# RHTO_05883, T-complex protein 1 subunit eta, Rhodotorula toruloides [M7WKA4]

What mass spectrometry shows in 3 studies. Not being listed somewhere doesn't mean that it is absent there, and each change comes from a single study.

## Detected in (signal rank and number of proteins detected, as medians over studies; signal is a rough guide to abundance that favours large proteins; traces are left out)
  cultured cells; no. 510 of 2800 (3 studies, 490 to 580)

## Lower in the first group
  Rhodotorula toruloides cells grown on xylose in batch bioreactors | 120 h stationary phase vs 48 h exponential phase | 1.7× (n=3)
  Rhodotorula toruloides cells grown on xylose in batch bioreactors | 168 h late stationary phase vs 48 h exponential phase | 1.6× (n=3)